== nuoC (NADH-quinone oxidoreductase subunit C/D) in Escherichia coli [P33599] ==

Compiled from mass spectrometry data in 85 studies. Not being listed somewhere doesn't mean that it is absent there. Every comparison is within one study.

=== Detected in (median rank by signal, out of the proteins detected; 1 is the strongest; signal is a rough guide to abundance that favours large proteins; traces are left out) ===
  cultured cells (Escherichia coli with Piromyces finnis) — no. 53 of 1600 (1 study)
  cultured cells (Escherichia coli with Escherichia virus T7) — no. 300 of 2700 (1 study)
  adhered cells — no. 200 of 1000 (1 study)
  cultured cells — no. 250 of 1600 (69 studies, middle half 190 to 340)
  cultured cells (Escherichia coli with Escherichia phage hildybeyeler) — no. 420 of 2400 (1 study)
  biofilm — no. 400 of 2100 (2 studies, 290 to 520)
  cultured cells (Escherichia coli with Eggerthella lenta) — no. 360 of 1300 (1 study)
  SNU-C5 cells (Homo sapiens with Escherichia coli) — no. 5400 of 9100 (1 study)

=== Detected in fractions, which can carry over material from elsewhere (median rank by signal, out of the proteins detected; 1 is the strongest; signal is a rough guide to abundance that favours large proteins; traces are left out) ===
  cultured cells, membrane vesicles, gradient fraction 4 — no. 17 of 2000 (1 study)
  cultured cells, Tris/Triton X-100-soluble fraction — no. 13 of 820 (1 study)
  cultured cells, membrane vesicles, gradient fraction 3 — no. 19 of 1600 (1 study)
  cultured cells, membrane vesicles, gradient fraction 5 — no. 21 of 2000 (1 study)
  cultured cells, membrane vesicles, gradient fraction 6 — no. 24 of 2000 (1 study)
  cultured cells, inclusion bodies — no. 26 of 1100 (1 study)
  cultured cells, membrane vesicles, gradient fraction 2 — no. 25 of 760 (1 study)
  cultured cells, membrane vesicles, gradient fraction 7 — no. 41 of 2000 (1 study)
  cultured cells, outer membrane — no. 19 of 400 (1 study)
  cultured cells, membrane vesicles, gradient fraction 11 — no. 51 of 1900 (1 study)
  cultured cells, membranes — no. 70 of 1600 (2 studies, 35 to 110)
  cultured cells, membrane vesicles, gradient fraction 8 — no. 110 of 2000 (1 study)
  cultured cells, insoluble fraction — no. 110 of 1900 (3 studies, 92 to 370)
  cultured cells, Tris/SDS-soluble fraction — no. 91 of 650 (1 study)
  cultured cells, OOPS interphase — no. 140 of 1100 (1 study)
  cultured cells, 50S ribosomal subunits — no. 130 of 560 (1 study)
  cultured cells, soluble high molecular weight fraction — no. 410 of 1800 (1 study)
  cultured cells, protein aggregates — no. 600 of 2400 (1 study)

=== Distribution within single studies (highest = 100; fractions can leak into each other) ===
  fractions of cultured cells: membrane vesicles, gradient fraction 4 100, membrane vesicles, gradient fraction 3 96, membrane vesicles, gradient fraction 5 77, membrane vesicles, gradient fraction 2 73, down to membrane vesicles 30
  fractions of cultured cells: Tris/Triton X-100-soluble fraction 100, Tris/SDS-soluble fraction 13, Tris-soluble fraction 1

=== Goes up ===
  periplasmic hGH production (DsbA signal peptide) vs empty vector [Escherichia coli W3110 Δrha cells carrying a rhamnose-inducible expression vector, grown in LB]: 1.9x (n=3)
  periplasmic hGH production (Hbp signal peptide) vs empty vector [Escherichia coli W3110 Δrha cells carrying a rhamnose-inducible expression vector, grown in LB]: 1.7x (n=3)
  exponential phase vs lag phase [Escherichia coli K-12 DH5α cells grown in M9LB medium]: 1.8x (n=3)
  evolved K4Me2 vs K4e parental strain, during mevalonate production [engineered formatotrophic Escherichia coli K4 strains carrying the mevalonate pathway plasmid]: 1.5x (n=4)
  evolved K4Me1 vs K4e parental strain [engineered formatotrophic Escherichia coli K4 strains]: 1.5x (n=3)
  glucose plus casamino acids vs glucose only, strain LY177 [Escherichia coli cells grown in M9 minimal medium]: 1.6x (n=3)
  EPEC-0 infection (2 h) vs uninfected [human SNU-C5 colorectal cancer cells]: 3.3x (n=2)
  EPEC-1 infection (2 h) vs uninfected [human SNU-C5 colorectal cancer cells]: 15x (n=2)
  EPEC-2 infection (2 h) vs uninfected [human SNU-C5 colorectal cancer cells]: 12x (n=2)
  EPEC-1 TirAA infection (2 h) vs uninfected [human SNU-C5 colorectal cancer cells]: 17x (n=2)

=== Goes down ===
  fur deletion vs wild type, anaerobic growth [uropathogenic Escherichia coli CFT073 cells grown in MOPS glucose minimal medium]: 3x (n=3)
  fur deletion vs wild type, anaerobic growth [Escherichia coli K-12 MG1655 cells grown in MOPS glucose minimal medium]: 3.7x (n=3)
  fur deletion vs wild type, aerobic growth [Escherichia coli K-12 MG1655 cells grown in MOPS glucose minimal medium]: 4.8x (n=3)
  early stationary phase vs exponential phase [Escherichia coli K-12 DH5α cells grown in M9LB medium]: 2.1x (n=3)
  early stationary phase vs exponential phase [OOPS interphase (protein-RNA adducts) from UV-cross-linked Escherichia coli K-12 DH5α cells grown in M9LB medium]: 2.1x (n=3)
  hfq deletion vs wild type [Escherichia coli K-12 MG1655 cells grown in Gutnick minimal medium and nitrogen-starved for 24 h]: 1.5x (n=3)
  lon E240K suppressor vs rnpA49 parent, both at 40 C [Escherichia coli K-12 MG1655 cultures]: 1.3x (n=2)
  2,2'-dipyridyl (iron chelation) vs no chelator, in tusA deletion [Escherichia coli BW25113 cells grown anaerobically in LB with nitrate]: 1.6x (n=3)
  strain LY177 vs strain BW25113, both in glucose [Escherichia coli cells grown in M9 minimal medium]: 2.1x (n=3)

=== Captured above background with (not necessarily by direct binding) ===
  His-tagged SecYEG pull-down vs untagged SecYEG control, without cross-linking [TALON pull-downs of membrane extracts from Escherichia coli BL21 cells overexpressing SecYEG]: 2.9x (n=4)
  DXPS-ABP 1 adduct pull-down vs biotin control [pull-downs from Escherichia coli MG1655 lysate with immobilized DXPS-ABP 1 adducts]: 2.4x (n=3, technical repeats)

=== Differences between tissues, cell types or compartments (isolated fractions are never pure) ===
  Tris/Triton X-100-soluble fraction vs Tris-soluble fraction [Escherichia coli K-12 MG1655 cells grown in LB to early stationary phase]: 230x higher (n=3)
  Tris/SDS-soluble fraction vs Tris-soluble fraction [Escherichia coli K-12 MG1655 cells grown in LB to early stationary phase]: 21x higher (n=3)